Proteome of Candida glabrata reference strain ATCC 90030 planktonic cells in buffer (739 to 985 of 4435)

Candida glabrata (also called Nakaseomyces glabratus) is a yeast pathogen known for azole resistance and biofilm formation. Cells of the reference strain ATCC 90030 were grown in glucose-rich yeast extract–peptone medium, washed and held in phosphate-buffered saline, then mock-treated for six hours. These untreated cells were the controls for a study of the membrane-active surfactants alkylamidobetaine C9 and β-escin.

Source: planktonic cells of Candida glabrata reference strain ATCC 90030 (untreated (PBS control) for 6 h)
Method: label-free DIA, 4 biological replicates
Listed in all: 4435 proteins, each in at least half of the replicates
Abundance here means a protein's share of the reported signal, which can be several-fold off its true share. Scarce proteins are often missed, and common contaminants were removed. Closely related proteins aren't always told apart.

{"gene": "CAGL0J02266g", "description": "Translation machinery-associated protein 20", "share (%)": 0.016}
{"gene": "CAGL0I06006g", "description": "DNA-directed RNA polymerase I subunit RPA34", "share (%)": 0.016}
{"gene": "CAGL0J06402g", "description": "homocitrate synthase", "share (%)": 0.016}
{"gene": "PAM16", "description": "Mitochondrial import inner membrane translocase subunit TIM16", "share (%)": 0.016}
{"gene": "CAGL0H06105g", "description": "Proteasome alpha-type subunits domain-containing protein", "share (%)": 0.016}
{"gene": "PDX3", "description": "pyridoxal 5'-phosphate synthase", "share (%)": 0.016}
{"gene": "CAGL0G02849g", "description": "ULP1-interacting protein 4", "share (%)": 0.016}
{"gene": "PPH21", "description": "Serine/threonine-protein phosphatase", "share (%)": 0.016}
{"gene": "CAGL0L10824g", "description": "54S ribosomal protein IMG1, mitochondrial", "share (%)": 0.016}
{"gene": "CAGL0I07777g", "description": "Thioredoxin domain-containing protein", "share (%)": 0.016}
{"gene": "CAGL0D01364g", "description": "Uncharacterized protein", "share (%)": 0.016}
{"gene": "RPE1", "description": "Ribulose-phosphate 3-epimerase", "share (%)": 0.016}
{"gene": "CAGL0E06270g", "description": "Transcription elongation factor 1 homolog", "share (%)": 0.016}
{"gene": "CAGL0J09856g", "description": "Ribosomal protein bL31m N-terminal domain-containing protein", "share (%)": 0.016}
{"gene": "CAGL0G05544g", "description": "Uncharacterized protein", "share (%)": 0.016}
{"gene": "CAGL0G09955g", "description": "Dolichol-phosphate mannosyltransferase subunit 1", "share (%)": 0.016}
{"gene": "CAGL0J00341g", "description": "Aminopeptidase", "share (%)": 0.016}
{"gene": "CAGL0I02530g", "description": "Thiol-specific monooxygenase", "share (%)": 0.016}
{"gene": "YKT6", "description": "Synaptobrevin homolog YKT6", "share (%)": 0.016}
{"gene": "CAGL0M04961g", "description": "Ran GTPase-activating protein 1", "share (%)": 0.016}
{"gene": "ESF2", "description": "Pre-rRNA-processing protein ESF2", "share (%)": 0.016}
{"gene": "CAGL0I09372g", "description": "Large ribosomal subunit protein mL54", "share (%)": 0.016}
{"gene": "GLM4", "description": "Nucleoporin Nup159/Nup146 N-terminal domain-containing protein", "share (%)": 0.016}
{"gene": "CAGL0H03157g", "description": "UBC core domain-containing protein", "share (%)": 0.016}
{"gene": "CAGL0D00880g", "description": "Bms1-type G domain-containing protein", "share (%)": 0.015}
{"gene": "CAGL0H02233g", "description": "inorganic diphosphatase", "share (%)": 0.015}
{"gene": "CAGL0B04125g", "description": "DNA-directed RNA polymerases I and III subunit RPAC1", "share (%)": 0.015}
{"gene": "CAGL0J06160g", "description": "Bud neck protein 5", "share (%)": 0.015}
{"gene": "PEX14", "description": "Peroxisomal membrane protein PEX14", "share (%)": 0.015}
{"gene": "CAGL0G05566g", "description": "SUR7 family protein FMP45", "share (%)": 0.015}
{"gene": "CAGL0I03366g", "description": "Adenylate kinase isoenzyme 6 homolog", "share (%)": 0.015}
{"gene": "CAGL0G05445g", "description": "Arf-GAP domain-containing protein", "share (%)": 0.015}
{"gene": "CAGL0M10615g", "description": "Uncharacterized protein", "share (%)": 0.015}
{"gene": "CAGL0L00385g", "description": "Prefoldin subunit 5", "share (%)": 0.015}
{"gene": "CAGL0J08591g", "description": "Tricalbin-1", "share (%)": 0.015}
{"gene": "CAGL0I05038g", "description": "protein-serine/threonine phosphatase", "share (%)": 0.015}
{"gene": "CAGL0I09130g", "description": "SPS-sensor component PTR3", "share (%)": 0.015}
{"gene": "CAGL0C01325g", "description": "Uncharacterized protein", "share (%)": 0.015}
{"gene": "MEF1", "description": "Elongation factor G, mitochondrial", "share (%)": 0.015}
{"gene": "CAGL0J02442g", "description": "Mitochondrial import inner membrane translocase subunit TIM44", "share (%)": 0.015}
{"gene": "FRS2", "description": "phenylalanine--tRNA ligase", "share (%)": 0.015}
{"gene": "CAGL0H10054g", "description": "SMP-30/Gluconolactonase/LRE-like region domain-containing protein", "share (%)": 0.015}
{"gene": "CAGL0F02893g", "description": "Peptide hydrolase", "share (%)": 0.015}
{"gene": "CAGL0A02629g", "description": "ADP-ribosylation factor-binding protein GGA2", "share (%)": 0.015}
{"gene": "CAGL0H10362g", "description": "Translation machinery-associated protein 17", "share (%)": 0.015}
{"gene": "CAGL0G05940g", "description": "60S ribosomal protein L44", "share (%)": 0.015}
{"gene": "RVB1", "description": "RuvB-like helicase 1", "share (%)": 0.015}
{"gene": "CAGL0G00396g", "description": "Uncharacterized protein", "share (%)": 0.015}
{"gene": "CAGL0C01221g", "description": "Translation initiation factor eIF2B subunit epsilon", "share (%)": 0.015}
{"gene": "CAGL0I10901g", "description": "Kinetochore protein SLK19", "share (%)": 0.015}
{"gene": "CAGL0B04213g", "description": "Regulator of the glycerol channel 1", "share (%)": 0.015}
{"gene": "CCT4", "description": "T-complex protein 1 subunit delta", "share (%)": 0.014}
{"gene": "CAGL0J08547g", "description": "AB hydrolase-1 domain-containing protein", "share (%)": 0.014}
{"gene": "CAGL0L11044g", "description": "Serine hydrolase domain-containing protein", "share (%)": 0.014}
{"gene": "SPC34", "description": "DASH complex subunit SPC34", "share (%)": 0.014}
{"gene": "CAGL0K07095g", "description": "Actin-related protein 2/3 complex subunit", "share (%)": 0.014}
{"gene": "CAGL0J01848g", "description": "DNA-directed RNA polymerase subunit beta", "share (%)": 0.014}
{"gene": "MTD1", "description": "Methylenetetrahydrofolate dehydrogenase", "share (%)": 0.014}
{"gene": "FPR3", "description": "FK506-binding protein 3", "share (%)": 0.014}
{"gene": "ACP1", "description": "Acyl carrier protein", "share (%)": 0.014}
{"gene": "CAGL0I08877g", "description": "37S ribosomal protein S35, mitochondrial", "share (%)": 0.014}
{"gene": "UTR2", "description": "Crh-like protein", "share (%)": 0.014}
{"gene": "VPS1", "description": "Vacuolar protein sorting-associated protein 1", "share (%)": 0.014}
{"gene": "CAGL0C05511g", "description": "4-nitrophenylphosphatase", "share (%)": 0.014}
{"gene": "CAGL0D00550g", "description": "Ribose-phosphate pyrophosphokinase 1", "share (%)": 0.014}
{"gene": "CAGL0H05357g", "description": "AAA+ ATPase domain-containing protein", "share (%)": 0.014}
{"gene": "CAGL0I08085g", "description": "Succinate dehydrogenase assembly factor 2, mitochondrial", "share (%)": 0.014}
{"gene": "RCN2", "description": "Calcipressin-like protein", "share (%)": 0.014}
{"gene": "CAGL0L02233g", "description": "Large ribosomal subunit protein mL50", "share (%)": 0.014}
{"gene": "CAGL0C01397g", "description": "6-phosphofructo-2-kinase domain-containing protein", "share (%)": 0.014}
{"gene": "MP65", "description": "Family 17 glucosidase SCW4", "share (%)": 0.014}
{"gene": "CAGL0D01452g", "description": "Calmodulin", "share (%)": 0.014}
{"gene": "CAGL0D03564g", "description": "Protein phosphatase 1 regulatory subunit SDS22", "share (%)": 0.014}
{"gene": "DAD2", "description": "DASH complex subunit DAD2", "share (%)": 0.014}
{"gene": "YPS11", "description": "Peptidase A1 domain-containing protein", "share (%)": 0.014}
{"gene": "CAGL0L02387g", "description": "Prefoldin subunit 2", "share (%)": 0.014}
{"gene": "CAGL0D02772g", "description": "Pre-mRNA-processing factor 19", "share (%)": 0.014}
{"gene": "CHS5", "description": "Chitin biosynthesis protein CHS5", "share (%)": 0.014}
{"gene": "SEC31", "description": "Protein transport protein SEC31", "share (%)": 0.014}
{"gene": "YPD1", "description": "Phosphorelay intermediate protein YPD1", "share (%)": 0.014}
{"gene": "CAGL0E02783g", "description": "Actin cytoskeleton-regulatory complex protein SLA1", "share (%)": 0.014}
{"gene": "CAGL0J08272g", "description": "Glyoxylate reductase 1", "share (%)": 0.014}
{"gene": "CAGL0H08800g", "description": "Protein PBDC1 homolog", "share (%)": 0.014}
{"gene": "CAGL0J07964g", "description": "Protein transport protein DSL1", "share (%)": 0.014}
{"gene": "CAGL0J09152g", "description": "Rho GDP-dissociation inhibitor", "share (%)": 0.014}
{"gene": "AIM21", "description": "Altered inheritance of mitochondria protein 21", "share (%)": 0.014}
{"gene": "URA7", "description": "CTP synthase", "share (%)": 0.014}
{"gene": "POB3", "description": "FACT complex subunit POB3", "share (%)": 0.014}
{"gene": "IWS1", "description": "Transcription factor IWS1", "share (%)": 0.014}
{"gene": "CAGL0E04906g", "description": "Activator of Hsp90 ATPase AHSA1-like N-terminal domain-containing protein", "share (%)": 0.014}
{"gene": "CAGL0K06853g", "description": "Oxalate--CoA ligase", "share (%)": 0.014}
{"gene": "CAGL0L08074g", "description": "MHD domain-containing protein", "share (%)": 0.014}
{"gene": "COX12", "description": "Cytochrome c oxidase subunit", "share (%)": 0.014}
{"gene": "PIR2", "description": "Cell wall mannoprotein PIR1-like C-terminal domain-containing protein", "share (%)": 0.014}
{"gene": "CAGL0M05973g", "description": "Nucleosome assembly protein", "share (%)": 0.014}
{"gene": "CAGL0F06919g", "description": "Oxidoreductase", "share (%)": 0.014}
{"gene": "HAM1", "description": "Inosine triphosphate pyrophosphatase", "share (%)": 0.013}
{"gene": "CAGL0M03795g", "description": "RRM domain-containing protein", "share (%)": 0.013}
{"gene": "CAGL0L06028g", "description": "Protein GTS1", "share (%)": 0.013}
{"gene": "CAGL0A02387g", "description": "Manganese/iron superoxide dismutase C-terminal domain-containing protein", "share (%)": 0.013}
{"gene": "CAGL0E01221g", "description": "RWD domain-containing protein", "share (%)": 0.013}
{"gene": "CAGL0G08063g", "description": "E2 ubiquitin-conjugating enzyme", "share (%)": 0.013}
{"gene": "SLA2", "description": "Uncharacterized protein", "share (%)": 0.013}
{"gene": "TIM8", "description": "Mitochondrial import inner membrane translocase subunit TIM8", "share (%)": 0.013}
{"gene": "CAGL0H03817g", "description": "Cysteine desulfurase, mitochondrial", "share (%)": 0.013}
{"gene": "YOP1", "description": "Protein YOP1", "share (%)": 0.013}
{"gene": "THI6", "description": "Thiamine phosphate synthase/TenI domain-containing protein", "share (%)": 0.013}
{"gene": "SIR4", "description": "Sir4 SID domain-containing protein", "share (%)": 0.013}
{"gene": "CAGL0F05665g", "description": "Protein SLY1", "share (%)": 0.013}
{"gene": "CAGL0A04301g", "description": "protein-serine/threonine phosphatase", "share (%)": 0.013}
{"gene": "CAGL0F08525g", "description": "Elongation factor methyltransferase 5", "share (%)": 0.013}
{"gene": "FMP52", "description": "Protein FMP52, mitochondrial", "share (%)": 0.013}
{"gene": "CAGL0E01045g", "description": "SH3 domain-containing protein", "share (%)": 0.013}
{"gene": "CAGL0I08767g", "description": "LSO1/LSO2 domain-containing protein", "share (%)": 0.013}
{"gene": "APT1", "description": "adenine phosphoribosyltransferase", "share (%)": 0.013}
{"gene": "CAGL0E02453g", "description": "DNA-directed RNA polymerase RBP11-like dimerisation domain-containing protein", "share (%)": 0.013}
{"gene": "CAGL0L02799g", "description": "DNA-directed RNA polymerases I, II, and III subunit RPABC5", "share (%)": 0.013}
{"gene": "CAGL0I06424g", "description": "Pyridoxamine 5'-phosphate oxidase N-terminal domain-containing protein", "share (%)": 0.013}
{"gene": "CAGL0J00781g", "description": "Nucleoporin NSP1", "share (%)": 0.013}
{"gene": "CAGL0I01804g", "description": "Large ribosomal subunit protein uL6m", "share (%)": 0.013}
{"gene": "CAGL0D04070g", "description": "Transcriptional regulatory protein HAH1", "share (%)": 0.013}
{"gene": "CAGL0M12144g", "description": "Eukaryotic translation initiation factor 5B", "share (%)": 0.013}
{"gene": "CAGL0J04224g", "description": "DnaJ homolog 1, mitochondrial", "share (%)": 0.013}
{"gene": "CAGL0H09548g", "description": "Proteasome subunit beta", "share (%)": 0.013}
{"gene": "CAGL0L02365g", "description": "Dolichyl-diphosphooligosaccharide--protein glycosyltransferase subunit WBP1", "share (%)": 0.013}
{"gene": "SSD1", "description": "RNB domain-containing protein", "share (%)": 0.013}
{"gene": "CAGL0K04719g", "description": "Glycine zipper 2TM domain-containing protein", "share (%)": 0.013}
{"gene": "CAGL0G03685g", "description": "Uncharacterized protein", "share (%)": 0.013}
{"gene": "CAGL0B04565g", "description": "Uncharacterized protein", "share (%)": 0.013}
{"gene": "CAGL0J07744g", "description": "cysteine--tRNA ligase", "share (%)": 0.013}
{"gene": "CAGL0L01001g", "description": "General negative regulator of transcription subunit", "share (%)": 0.013}
{"gene": "CAGL0D03300g", "description": "Ribosome maturation protein SDO1", "share (%)": 0.013}
{"gene": "CAGL0K08844g", "description": "TauD/TfdA-like domain-containing protein", "share (%)": 0.012}
{"gene": "DBP5", "description": "ATP-dependent RNA helicase DBP5", "share (%)": 0.012}
{"gene": "CAGL0I04400g", "description": "RNA polymerase Rpb4/RPC9 core domain-containing protein", "share (%)": 0.012}
{"gene": "CAGL0F04477g", "description": "Proteasome subunit beta type-6", "share (%)": 0.012}
{"gene": "CAGL0M14003g", "description": "Proteasome alpha-type subunits domain-containing protein", "share (%)": 0.012}
{"gene": "FBP26", "description": "fructose-2,6-bisphosphate 2-phosphatase", "share (%)": 0.012}
{"gene": "URA5", "description": "orotate phosphoribosyltransferase", "share (%)": 0.012}
{"gene": "CAGL0E00935g", "description": "Transcription initiation factor TFIID subunit 10", "share (%)": 0.012}
{"gene": "ATG8", "description": "Autophagy-related protein 8", "share (%)": 0.012}
{"gene": "CAGL0H03685g", "description": "H/ACA ribonucleoprotein complex subunit CBF5", "share (%)": 0.012}
{"gene": "CAGL0C03201g", "description": "Vacuolar protein sorting-associated protein", "share (%)": 0.012}
{"gene": "CAGL0C04191g", "description": "Succinate-semialdehyde dehydrogenase", "share (%)": 0.012}
{"gene": "CAGL0L12826g", "description": "ADP-ribosylation factor-like protein 3", "share (%)": 0.012}
{"gene": "RPN1", "description": "26S proteasome regulatory subunit RPN1", "share (%)": 0.012}
{"gene": "CAGL0M00220g", "description": "Dolichyl-phosphate-mannose--protein mannosyltransferase", "share (%)": 0.012}
{"gene": "CAGL0K02849g", "description": "Oxysterol-binding protein-like protein 7", "share (%)": 0.012}
{"gene": "DBP3", "description": "ATP-dependent RNA helicase DBP3", "share (%)": 0.012}
{"gene": "CAGL0J02420g", "description": "DNA-directed RNA polymerase II subunit RPB3", "share (%)": 0.012}
{"gene": "YPI1", "description": "Type 1 phosphatases regulator YPI1", "share (%)": 0.012}
{"gene": "CAGL0M10549g", "description": "HIG1 domain-containing protein", "share (%)": 0.012}
{"gene": "CAGL0J03780g", "description": "Methyltransferase type 12 domain-containing protein", "share (%)": 0.012}
{"gene": "CAGL0C01815g", "description": "C2 NT-type domain-containing protein", "share (%)": 0.012}
{"gene": "CAGL0K08536g", "description": "Vacuolar aminopeptidase 1", "share (%)": 0.012}
{"gene": "CAGL0J05324g", "description": "S-formylglutathione hydrolase", "share (%)": 0.012}
{"gene": "CAGL0H00660g", "description": "2Fe-2S ferredoxin-type domain-containing protein", "share (%)": 0.012}
{"gene": "GET2", "description": "Golgi to ER traffic protein 2", "share (%)": 0.012}
{"gene": "CAGL0C01595g", "description": "Imidazole glycerol phosphate synthase hisHF", "share (%)": 0.012}
{"gene": "RPN10", "description": "VWFA domain-containing protein", "share (%)": 0.012}
{"gene": "CAGL0E00715g", "description": "Small ribosomal subunit protein mS35", "share (%)": 0.012}
{"gene": "GLC3", "description": "1,4-alpha-glucan-branching enzyme", "share (%)": 0.012}
{"gene": "CAGL0E03289g", "description": "MIF4G domain-containing protein", "share (%)": 0.012}
{"gene": "CAGL0A00363g", "description": "3-isopropylmalate dehydratase", "share (%)": 0.012}
{"gene": "CAGL0M01100g", "description": "37S ribosomal protein S28, mitochondrial", "share (%)": 0.012}
{"gene": "CCS1", "description": "Superoxide dismutase 1 copper chaperone", "share (%)": 0.012}
{"gene": "CAGL0L11374g", "description": "Dihydroxyacetone kinase 1", "share (%)": 0.012}
{"gene": "CAGL0K10516g", "description": "MICOS complex subunit MIC19", "share (%)": 0.012}
{"gene": "COX23", "description": "Cytochrome c oxidase-assembly factor COX23, mitochondrial", "share (%)": 0.012}
{"gene": "CAGL0I00748g", "description": "NADH:ubiquinone reductase (non-electrogenic)", "share (%)": 0.012}
{"gene": "GUA1", "description": "GMP synthase [glutamine-hydrolyzing]", "share (%)": 0.012}
{"gene": "ANC1", "description": "YEATS domain-containing protein", "share (%)": 0.012}
{"gene": "CAGL0M01650g", "description": "Uncharacterized protein", "share (%)": 0.012}
{"gene": "HAS1", "description": "ATP-dependent RNA helicase HAS1", "share (%)": 0.012}
{"gene": "CAGL0J08206g", "description": "Protein BNI1", "share (%)": 0.012}
{"gene": "CAGL0M13629g", "description": "Uncharacterized protein", "share (%)": 0.012}
{"gene": "CAGL0D06160g", "description": "Transcription elongation factor", "share (%)": 0.012}
{"gene": "CAGL0L00451g", "description": "37S ribosomal protein S17, mitochondrial", "share (%)": 0.012}
{"gene": "CAGL0G01804g", "description": "proteasome endopeptidase complex", "share (%)": 0.011}
{"gene": "TRP5", "description": "Tryptophan synthase", "share (%)": 0.011}
{"gene": "CAGL0B00946g", "description": "Uncharacterized protein", "share (%)": 0.011}
{"gene": "CAGL0H04829g", "description": "TAFII28-like protein domain-containing protein", "share (%)": 0.011}
{"gene": "MT-II", "description": "Metallothionein-2", "share (%)": 0.011}
{"gene": "HMG1", "description": "3-hydroxy-3-methylglutaryl coenzyme A reductase", "share (%)": 0.011}
{"gene": "CAGL0I02046g", "description": "NADP-dependent oxidoreductase domain-containing protein", "share (%)": 0.011}
{"gene": "CAGL0G02475g", "description": "Ubiquitin-like domain-containing protein", "share (%)": 0.011}
{"gene": "CAGL0G03311g", "description": "Isoleucine--tRNA ligase, cytoplasmic", "share (%)": 0.011}
{"gene": "CAGL0M03993g", "description": "Replication factor A protein 2", "share (%)": 0.011}
{"gene": "CAGL0G02277g", "description": "54S ribosomal protein L20, mitochondrial", "share (%)": 0.011}
{"gene": "CAGL0G05489g", "description": "Septin-type G domain-containing protein", "share (%)": 0.011}
{"gene": "HSP78", "description": "Heat shock protein 78, mitochondrial", "share (%)": 0.011}
{"gene": "URA3", "description": "Orotidine 5'-phosphate decarboxylase", "share (%)": 0.011}
{"gene": "MYO3", "description": "Myosin-3", "share (%)": 0.011}
{"gene": "CAGL0L04048g", "description": "Mitochondrial import receptor subunit TOM70", "share (%)": 0.011}
{"gene": "BRE5", "description": "UBP3-associated protein BRE5", "share (%)": 0.011}
{"gene": "CAGL0F01243g", "description": "Letm1 RBD domain-containing protein", "share (%)": 0.011}
{"gene": "CAGL0G07689g", "description": "Roc domain-containing protein", "share (%)": 0.011}
{"gene": "CAGL0E05148g", "description": "Alpha-mannosidase", "share (%)": 0.011}
{"gene": "CAGL0J08635g", "description": "Vacuolar protein sorting-associated protein 21", "share (%)": 0.011}
{"gene": "CAGL0E03267g", "description": "Protein phosphatase type 2A regulatory subunit RTS3", "share (%)": 0.011}
{"gene": "CAGL0L08800g", "description": "Coatomer subunit zeta", "share (%)": 0.011}
{"gene": "MRT4", "description": "Ribosome assembly factor mrt4", "share (%)": 0.011}
{"gene": "CAGL0K02409g", "description": "ATP synthase subunit g, mitochondrial", "share (%)": 0.011}
{"gene": "CAGL0B04807g", "description": "RRM domain-containing protein", "share (%)": 0.011}
{"gene": "CAGL0B00836g", "description": "Peptide-methionine (R)-S-oxide reductase", "share (%)": 0.011}
{"gene": "CAGL0J10450g", "description": "CRAL-TRIO domain-containing protein", "share (%)": 0.011}
{"gene": "MRPS9", "description": "Small ribosomal subunit protein uS9m", "share (%)": 0.011}
{"gene": "ADE2", "description": "Phosphoribosylaminoimidazole carboxylase", "share (%)": 0.011}
{"gene": "CAGL0M00484g", "description": "Phosphoribosyltransferase domain-containing protein", "share (%)": 0.011}
{"gene": "CAGL0E05830g", "description": "Ubiquinol-cytochrome c chaperone domain-containing protein", "share (%)": 0.011}
{"gene": "CAGL0H09944g", "description": "Probable quinone oxidoreductase", "share (%)": 0.011}
{"gene": "YCP4", "description": "Flavodoxin-like domain-containing protein", "share (%)": 0.011}
{"gene": "CAGL0G06908g", "description": "T-complex protein 1 subunit gamma", "share (%)": 0.011}
{"gene": "CAGL0F00627g", "description": "HTH La-type RNA-binding domain-containing protein", "share (%)": 0.011}
{"gene": "SHB17", "description": "Sedoheptulose 1,7-bisphosphatase", "share (%)": 0.011}
{"gene": "CAGL0B00550g", "description": "Uncharacterized protein", "share (%)": 0.011}
{"gene": "ETT1", "description": "Enhancer of translation termination 1", "share (%)": 0.011}
{"gene": "CAGL0J05038g", "description": "LOG family protein", "share (%)": 0.011}
{"gene": "GDB1", "description": "Glycogen debranching enzyme", "share (%)": 0.011}
{"gene": "PYC2", "description": "Pyruvate carboxylase", "share (%)": 0.011}
{"gene": "CAGL0C01435g", "description": "Ribosomal protein", "share (%)": 0.011}
{"gene": "ARO1", "description": "Pentafunctional AROM polypeptide", "share (%)": 0.011}
{"gene": "CAGL0F07887g", "description": "T-complex protein 1 subunit alpha", "share (%)": 0.011}
{"gene": "CAGL0K00891g", "description": "ATP-dependent kinase TDA10", "share (%)": 0.011}
{"gene": "SER2", "description": "phosphoserine phosphatase", "share (%)": 0.011}
{"gene": "CAGL0B02255g", "description": "Small ribosomal subunit protein mS33", "share (%)": 0.011}
{"gene": "CAGL0G08041g", "description": "Translation initiation factor RLI1", "share (%)": 0.011}
{"gene": "MIC60", "description": "MICOS complex subunit MIC60", "share (%)": 0.011}
{"gene": "CAGL0J03498g", "description": "Large ribosomal subunit protein mL49", "share (%)": 0.011}
{"gene": "CAGL0C02233g", "description": "peptide-methionine (S)-S-oxide reductase", "share (%)": 0.011}
{"gene": "LYS21", "description": "homocitrate synthase", "share (%)": 0.011}
{"gene": "PHO88", "description": "Inorganic phosphate transport protein PHO88", "share (%)": 0.011}
{"gene": "SEC65", "description": "Signal recognition particle SEC65 subunit", "share (%)": 0.011}
{"gene": "CAGL0M12232g", "description": "Altered inheritance of mitochondria protein 1", "share (%)": 0.011}
{"gene": "CAGL0H00869g", "description": "Signal recognition particle subunit SRP68", "share (%)": 0.011}
{"gene": "CAGL0M08954g", "description": "Uncharacterized protein", "share (%)": 0.011}
{"gene": "SCM4", "description": "SCM4", "share (%)": 0.011}
{"gene": "CAGL0F08459g", "description": "methionine--tRNA ligase", "share (%)": 0.011}
{"gene": "CAGL0I02772g", "description": "Trafficking protein particle complex subunit 33", "share (%)": 0.011}
{"gene": "CAGL0J04664g", "description": "Acyl carrier protein", "share (%)": 0.01}
{"gene": "CAGL0J06006g", "description": "Prefoldin subunit 4", "share (%)": 0.01}
{"gene": "CAGL0L02673g", "description": "Replication factor C subunit 1", "share (%)": 0.01}
{"gene": "CAGL0L03135g", "description": "Phospholipase", "share (%)": 0.01}
{"gene": "CAGL0L03872g", "description": "DNA-directed RNA polymerase RBP11-like dimerisation domain-containing protein", "share (%)": 0.01}
{"gene": "RSA3", "description": "Ribosome assembly protein 3", "share (%)": 0.01}
{"gene": "RPN11", "description": "26S proteasome regulatory subunit RPN11", "share (%)": 0.01}
{"gene": "CAGL0A00209g", "description": "dolichyl-diphosphooligosaccharide--protein glycotransferase", "share (%)": 0.01}